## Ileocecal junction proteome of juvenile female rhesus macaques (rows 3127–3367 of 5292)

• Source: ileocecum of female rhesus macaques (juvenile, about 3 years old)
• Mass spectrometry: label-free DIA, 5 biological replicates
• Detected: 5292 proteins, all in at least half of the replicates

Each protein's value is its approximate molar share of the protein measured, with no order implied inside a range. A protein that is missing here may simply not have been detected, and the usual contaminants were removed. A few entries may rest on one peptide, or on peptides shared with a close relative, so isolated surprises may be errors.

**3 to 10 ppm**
• A0A1C9J7S5 Lymphocyte function-associated antigen 3
• A0A1D5Q043
• A0A1D5Q0E8
• A0A1D5Q209
• A0A1D5Q2D7
• A0A1D5Q2H6
• A0A1D5Q311
• A0A1D5Q3F5
• A0A1D5Q761
• A0A1D5Q851
• A0A1D5QAG2
• A0A1D5QBS2
• A0A1D5QCI9
• A0A1D5QDY6
• A0A1D5QF56
• A0A1D5QFG0
• A0A1D5QFG2
• A0A1D5QFQ1
• A0A1D5QHP7
• A0A1D5QJJ3
• A0A1D5QKG1
• A0A1D5QM68
• A0A1D5QN08
• A0A1D5QNS4
• A0A1D5QNU0
• A0A1D5QPV5
• A0A1D5QQ60
• A0A1D5QSP8
• A0A1D5QTR4 High mobility group protein B3
• A0A1D5QUX5
• A0A1D5QZH1
• A0A1D5R071
• A0A1D5R4B0
• A0A1D5R4I9
• A0A1D5R5G0
• A0A1D5R859
• A0A1D5RBV9
• A0A1D5RDF7
• A0A1D5RJ26
• A0A1D5RL55
• ABCF2 ATP binding cassette subfamily F member 2 [F7H1X2]
• ABHD10 Palmitoyl-protein thioesterase ABHD10, mitochondrial [H9F4F9]
• ABR Active breakpoint cluster region-related protein [F6Y9W7]
• ABRAXAS2 Abraxas 2, BRISC complex subunit [F7EH83]
• ACOT8 Acyl-coenzyme A thioesterase 8 [F7G1E9]
• ACP6 Lysophosphatidic acid phosphatase type 6 [F6PJQ1]
• ACTR10 Actin-related protein 10 [H9FX46]
• ADI1 Acireductone dioxygenase [F6QS54]
• ADPRH ADP-ribosylhydrolase ARH1 [F6REF0]
• AGPAT1 1-acyl-sn-glycerol-3-phosphate acyltransferase [F6V4S7]
• AGPS Alkylglycerone-phosphate synthase [F6TGL3]
• AGRN Agrin [H9FU64]
• APOC1B Apolipoprotein C-I, basic form [H9FNA4]
• ARHGAP18 Rho GTPase-activating protein 18 [F6W8H8]
• ARL6IP6 ADP-ribosylation factor-like protein 6-interacting protein 6 [F7EB25]
• ARMC6 Armadillo repeat-containing protein 6 [A0A1D5RDA9]
• ARMT1 Sugar phosphate phosphatase [F7H620]
• ATAD1 Outer mitochondrial transmembrane helix translocase [A0A1D5R0U6]
• ATG3 Ubiquitin-like-conjugating enzyme ATG3 [F7D7B0]
• ATP6V1C1 V-type proton ATPase subunit C [F6QMH5]
• C17orf61 Transmembrane protein 256 [G7NIE9]
• C1QB Complement C1q B chain [G7MHG1]
• CAND2 Cullin associated and neddylation dissociated 2 (putative) [F7B9M2]
• CBFB Core-binding factor subunit beta [H9G176]
• CC2D1A Coiled-coil and C2 domain-containing protein 1A [F7HU03]
• CDC123 Translation initiation factor eIF2 assembly protein [F7H2R6]
• CDC27 Cell division cycle protein 27 homolog [F6Y783]
• CDC73 Parafibromin [F7AJ74]
• CDK9 Cyclin-dependent kinase 9 [H9FNK6]
• CHCHD1 Coiled-coil-helix-coiled-coil-helix domain containing 1 [F6Q8D5]
• CLMN Calmin [F6SLF3]
• COMMD2 COMM domain containing 2 [F6XXB1]
• COMMD3 COMM domain-containing protein 3 [F6TEQ3]
• COPS7A COP9 signalosome complex subunit 7a [F6X4K2]
• COX19 Cytochrome c oxidase assembly protein COX19 [F7EQM3]
• CWC15 Spliceosome-associated protein CWC15 homolog [F7E4K7]
• CXXC1 CXXC-type zinc finger protein 1 [A0A1D5Q5P3]
• DAAM2 Dishevelled associated activator of morphosis 2 [F6QKB4]
• DAB2 DAB adaptor protein 2 [F7H970]
• DCAF7 DDB1- and CUL4-associated factor 7 [G7NJ76]
• DIS3 Exosome complex exonuclease RRP44 [F6RAL3]
• DPYD Dihydropyrimidine dehydrogenase [NADP(+)] [A0A1D5QCM1]
• DYRK1A Dual specificity tyrosine-phosphorylation-regulated kinase 1A [F7FBT2]
• EEF2K Eukaryotic elongation factor 2 kinase [F7F8P2]
• EFL1 Elongation factor like GTPase 1 [F7ECF1]
• EGK_04242 Serine/threonine-protein kinase TAO3 [G7N5S1]
• EGK_06231 182 kDa tankyrase-1-binding protein [G7NDB3]
• EGK_06335 Very-long-chain 3-oxoacyl-CoA reductase [G7NDJ4]
• EGK_07173 14 kDa phosphohistidine phosphatase [F7AJK4]
• EGK_08981 Lethal giant larvae homologue 2 domain-containing protein [G7NGQ0]
• EGK_09827 WD repeat-containing protein 18 [G7NL37]
• EGK_11301 N-alpha-acetyltransferase 50 [G7MKC1]
• EGK_11560 Protein kinase C delta type [G7ML26]
• EGK_12465 Periplakin [G7NPK3]
• EGK_14957 Adenosine 3'-phospho 5'-phosphosulfate transporter 1 [G7MPG3]
• EGK_18436 Protein sel-1 homolog 1 [G7MYY1]
• EGK_19777 ATP-dependent RNA helicase SUPV3L1, mitochondrial [G7N2A5]
• EIF2B3 Translation initiation factor eIF2B subunit gamma [F7GGU0]
• ELN Elastin [A0A1D5QE80]
• ELP1 Elongator complex protein 1 [F6TAF3]
• ELP5 Elongator complex protein 5 [F7CZW6]
• EPB41L1 Erythrocyte membrane protein band 4.1 like 1 [F6UAX5]
• EVL Ena/VASP-like protein [A0A1D5QC92]
• EXOC7 Exocyst complex component 7 [A0A1D5RDL0]
• F2 Prothrombin [A0N064]
• F6PIR9
• F6S235
• F6SI61
• F6SM46
• F6SWQ5
• F6W1Y8
• F6XVG6
• F6YF69 Uncharacterized protein
• F6Z9D7
• F7AS65
• F7C5U8
• F7CM14
• F7D7T3
• F7DWN8 Isochorismatase domain containing 2
• F7EVM9
• F7F8K7
• F7FF32
• F7FLE8
• F7FXC0
• F7GSM0
• F7GSN5
• F7GVM8
• F7H398
• F7H5T4
• F7HPR8
• FAM107B Family with sequence similarity 107 member B [F7GYX7]
• FAM82A2 Regulator of microtubule dynamics protein 3 [H9ZAR0]
• FIZ1 Flt3-interacting zinc finger protein 1 [F7H3P5]
• FNDC3B Fibronectin type III domain-containing protein 3B [F6Z4C0]
• FRG1 Protein FRG1 [F7E851]
• FRZB Secreted frizzled-related protein 3 [F7BWZ1]
• GALNT2 Polypeptide N-acetylgalactosaminyltransferase [A0A1D5RIQ7]
• GALNT3 Polypeptide N-acetylgalactosaminyltransferase [F6R689]
• GIGYF2 GRB10 interacting GYF protein 2 [F6PUP5]
• GLRX5 Glutaredoxin-related protein 5, mitochondrial [F7HJB2]
• GNE Bifunctional UDP-N-acetylglucosamine 2-epimerase/N-acetylmannosamine kinase [A0A1D5Q9K1]
• GOLPH3 Golgi phosphoprotein 3 [H9EPH9]
• GRSF1 G-rich sequence factor 1 [F6WRU2]
• H1-1 H1.1 linker histone, cluster member [G7MR13]
• HIKESHI Protein Hikeshi [F7F804]
• HOOK3 Protein Hook homolog 3 [F7GTC3]
• HSDL1 Inactive hydroxysteroid dehydrogenase-like protein 1 [G7NPE7]
• IAH1 Isoamyl acetate-hydrolyzing esterase 1 homolog [F7EV90]
• ICAM1 Intercellular adhesion molecule 1 [G7NKZ5]
• IGFBP7 Insulin-like growth factor-binding protein 7 [F6QI33]
• IKZF1 IKAROS family zinc finger 1 [F6YC39]
• INA Vimentin [F7DY27]
• IRF2BP2 Interferon regulatory factor 2-binding protein 2 isoform B [H9Z8K8]
• ITGB5 Integrin beta [F7GE04]
• IWS1 Protein IWS1 homolog [A0A1D5QAM6]
• JAGN1 Protein jagunal homolog 1 [G7MKR7]
• KDM5C [histone H3]-trimethyl-L-lysine(4) demethylase [A0A1D5QM69]
• KIF1B plus-end-directed kinesin ATPase [H9FMJ6]
• LARP1 La ribonucleoprotein 1, translational regulator [F6X9Z9]
• LCN2 Neutrophil gelatinase-associated lipocalin [I0FM65]
• LOC695047 Regulator of solute carriers 1 [A0A1D5QLY4]
• LOC697670 Endosome/lysosome-associated apoptosis and autophagy regulator 1 [F7GWW0]
• LOC706480 Nucleosome assembly protein 1-like 1 [A0A1D5Q8B6]
• LOC719262 DNA polymerase [A0A1D5R2G0]
• LRRC57 Leucine-rich repeat-containing protein 57 [F7G5L7]
• LUC7L3 Luc7-like protein [A0A1D5R0D5]
• MAN2B2 Alpha-mannosidase [F7GM36]
• MAPKAPK2 non-specific serine/threonine protein kinase [A0A1D5QDZ0]
• MCEE Methylmalonyl-CoA epimerase, mitochondrial [A0A1D5Q5W4]
• MIPEP Mitochondrial intermediate peptidase [A0A1D5R1X3]
• MRPL44 Large ribosomal subunit protein mL44 [F7HSW7]
• MTFR1L Mitochondrial fission regulator [F7BDG9]
• MTHFD2 Tetrahydrofolate dehydrogenase/cyclohydrolase NAD(P)-binding domain-containing protein [A0A1D5QU80]
• NAT10 RNA cytidine acetyltransferase [A0A1D5Q9X7]
• NDST1 N-deacetylase and N-sulfotransferase 1 [F6PL92]
• NDUFB6 NADH dehydrogenase [ubiquinone] 1 beta subcomplex subunit 6 [A0A1D5QZD6]
• NFKB1 Nuclear factor NF-kappa-B p105 subunit [F6S0D1]
• NHSL3 NHS like 3 [A0A1D5Q9P8]
• NIBAN2 Protein Niban 2 [F6RB06]
• NOP2 Nucleolar protein 1 [A0A1D5Q3S2]
• NOXA1 NADPH oxidase activator 1 [F7B8N9]
• NRAS small monomeric GTPase [A0A1D5QQS3]
• NTPCR Cancer-related nucleoside-triphosphatase [H9ZEC8]
• NUBP2 NUBP iron-sulfur cluster assembly factor 2, cytosolic [A0A1D5RG49]
• NUP205 Nucleoporin 205 [A0A1D5Q852]
• NUP85 Nuclear pore complex protein Nup85 [A0A1D5RC65]
• OPLAH 5-oxoprolinase, ATP-hydrolysing [F6XQF8]
• PDPR Pyruvate dehydrogenase phosphatase regulatory subunit, mitochondrial [F6RY22]
• PDXP Chronophin [H9ZBG9]
• PHYHIPL Phytanoyl-CoA 2-hydroxylase interacting protein like [H9EM71]
• PIGK GPI-anchor transamidase [F6V958]
• PIK3AP1 Phosphoinositide 3-kinase adapter protein 1 [F7G0A0]
• PLBD2 Phospholipase B-like [F6Z3Z9]
• POLR1D DNA-directed RNA polymerases I and III subunit RPAC2 [G7NJU4]
• PPM1F Protein phosphatase 1F [F7GFC1]
• PPP1R2 Protein phosphatase 1 regulatory inhibitor subunit 2 [F6T1H7]
• PRRC2C Proline rich coiled-coil 2C [F7GKV3]
• PRTFDC1 Hypoxanthine phosphoribosyltransferase [F6YAY4]
• PTGES3L Alanyl-tRNA editing protein Aarsd1 [F6PQH0]
• PTPN23 Tyrosine-protein phosphatase non-receptor type 23 [F7ANH2]
• PTPRA Receptor-type tyrosine-protein phosphatase alpha [F6TLA3]
• QNG1 Queuosine 5'-phosphate N-glycosylase/hydrolase [F6WZW8]
• RAB8B small monomeric GTPase [F6YAL9]
• RABGAP1 Rab GTPase-activating protein 1 [G7NFU3]
• RAD50 DNA repair protein RAD50 [A0A1D5QY99]
• RBM17 Splicing factor 45 [F6UDK4]
• REPS1 RALBP1 associated Eps domain containing 1 [F6XHI9]
• RPIA Ribose-5-phosphate isomerase [F7H8C8]
• RRM2 Ribonucleoside-diphosphate reductase subunit M2 [F6WXL4]
• RTCA RNA 3'-terminal phosphate cyclase [F7HIB0]
• SART3 Spliceosome associated factor 3, U4/U6 recycling protein [A0A1D5QID9]
• SCARB2 Scavenger receptor class B member 2 [A0A1D5QCN9]
• SF3B5 Splicing factor 3B subunit 5 [F6X220]
• SHOC2 Leucine-rich repeat protein SHOC-2 [F7HGG4]
• SMCHD1 Structural maintenance of chromosomes flexible hinge domain-containing protein 1 [H9FRZ8]
• SNRPB2 Small nuclear ribonucleoprotein polypeptide B2 [F7GH69]
• SPAG9 C-Jun-amino-terminal kinase-interacting protein 4 [H9FCH9]
• SRRM1 Serine and arginine repetitive matrix 1 [A0A1D5R2S0]
• STAM2 Signal transducing adaptor molecule 2 [F7B1Q8]
• STAT2 Signal transducer and activator of transcription [F6R1P6]
• STRN3 Striatin-3 [F7C5N3]
• STX2 Syntaxin-2 [H9ESG0]
• TCIRG1 V-type proton ATPase subunit a [F7EFJ0]
• THEM6 Protein THEM6 [I2CUF3]
• THOC2 THO complex subunit 2 [A0A1D5RAR1]
• TIMM23 Mitochondrial import inner membrane translocase subunit TIM23 [F7A0I0]
• TMX3 Protein disulfide-isomerase TMX3 [A0A1D5QES2]
• TOM1 Target of myb1 membrane trafficking protein [F6QK35]
• TPMT Thiopurine S-methyltransferase [F6TPF9]
• TRMT10C tRNA methyltransferase 10 homolog C [F7EUC5]
• TXLNA Alpha-taxilin [G7MI83]
• UBFD1 Ubiquitin domain-containing protein UBFD1 [F7AF69]
• UBL4A Ubiquitin like 4A [F7FHB2]
• UBXN7 UBX domain-containing protein 7 [H9FSQ6]
• USH1C Harmonin [F7HFQ8]
• VNN2 Vanin 2 [F6WUW1]
• VRK1 Serine/threonine-protein kinase VRK1 [F7F549]
• VSIR Platelet receptor Gi24 [F7F6S6]
• WDR37 WD repeat-containing protein 37 [F6ZVS7]
• YWHAH Tyrosine 3-monooxygenase/tryptophan 5-monooxygenase activation protein eta [A0A1D5R876]
• ZCCHC8 Zinc finger CCHC domain-containing protein 8 [H9EWJ4]